== Chlorocebus sabaeus YWHAQ (Tyrosine 3-monooxygenase/tryptophan 5-monooxygenase activation protein theta) [A0A0D9R482] ==

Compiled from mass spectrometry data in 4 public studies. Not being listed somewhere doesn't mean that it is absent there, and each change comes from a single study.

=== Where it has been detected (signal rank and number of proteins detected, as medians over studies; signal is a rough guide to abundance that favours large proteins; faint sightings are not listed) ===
* COS-7 cells | rank 330 of 7900 (1 study)
* Vero E6 cells (Chlorocebus sabaeus with Severe acute respiratory syndrome coronavirus 2) | rank 680 of 4400 (3 studies, 410 to 2500)
* Vero E6 cells | rank 2600 of 6100 (1 study)